# Inosose isomerase (iolI) in Bacillus subtilis

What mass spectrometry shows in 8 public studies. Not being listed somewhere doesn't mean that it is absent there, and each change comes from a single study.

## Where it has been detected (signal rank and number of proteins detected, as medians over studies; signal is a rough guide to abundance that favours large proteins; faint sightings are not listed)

- spores [no. 700 of 1300 (1 study)]
- spores and germinating cells [no. 910 of 1500 (1 study)]
- cultured cells [no. 950 of 1500 (4 studies, 380 to 1100)]
- pellicle biofilm [no. 1400 of 2500 (1 study)]

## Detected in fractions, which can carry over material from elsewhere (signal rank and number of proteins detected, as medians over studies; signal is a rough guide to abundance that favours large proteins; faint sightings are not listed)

- cultured cells, cytosol [no. 140 of 800 (1 study)]

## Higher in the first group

- transition phase vs late exponential phase, wild type [Bacillus subtilis 168 cells grown in LB]: 3.4-fold (n=4)

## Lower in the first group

- 20 h vs 8 h of biofilm growth [pellicle biofilm of Bacillus subtilis NCIB 3610]: 4.6-fold (n=3)
- 32 h vs 8 h of biofilm growth [pellicle biofilm of Bacillus subtilis NCIB 3610]: 4.8-fold (n=3)